Title: T24C20_20 (AT3G48140 protein) in Arabidopsis thaliana

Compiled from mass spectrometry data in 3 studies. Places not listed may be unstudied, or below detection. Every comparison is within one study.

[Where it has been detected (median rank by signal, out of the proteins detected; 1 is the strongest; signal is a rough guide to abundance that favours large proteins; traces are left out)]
  mature pollen — #2500 of 3700 (1 study)

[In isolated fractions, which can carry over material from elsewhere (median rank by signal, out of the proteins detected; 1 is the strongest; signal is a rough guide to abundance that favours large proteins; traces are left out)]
  leaf, thylakoid membranes — #400 of 2000 (1 study)

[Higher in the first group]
  6-day-old Arabidopsis thaliana Col-0 seedlings | lincomycin vs untreated, in Col-0 | 2.3x (n=3)
  6-day-old Arabidopsis thaliana gun1-102 mutant seedlings | lincomycin vs untreated, in gun1-102 mutant | 2x (n=3)